# Os08g0548900 – Proteasome subunit alpha type-7-A in Oryza sativa [Q6YT00]

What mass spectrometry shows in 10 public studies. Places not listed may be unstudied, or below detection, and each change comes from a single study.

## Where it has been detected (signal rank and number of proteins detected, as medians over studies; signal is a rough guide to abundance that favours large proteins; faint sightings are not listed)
- cultured cells	#220 of 1900 (1 study)
- leaf (Oryza sativa with Magnaporthe oryzae)	#260 of 2300 (1 study)
- shoot (Oryza sativa with Rhizoctonia solani)	#380 of 4300 (1 study)
- shoot	#390 of 4300 (1 study)
- seedling	#400 of 4200 (1 study)
- leaf	#1100 of 6800 (6 studies, 180 to 3600)
- seed	#1100 of 6000 (1 study)
- anther	#1100 of 1700 (1 study)

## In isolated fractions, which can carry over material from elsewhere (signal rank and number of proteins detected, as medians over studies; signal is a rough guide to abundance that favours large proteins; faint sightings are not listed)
- shoot, extracellular vesicles	#810 of 3900 (1 study)
- shoot, extracellular vesicles (Oryza sativa with Rhizoctonia solani)	#770 of 3300 (1 study)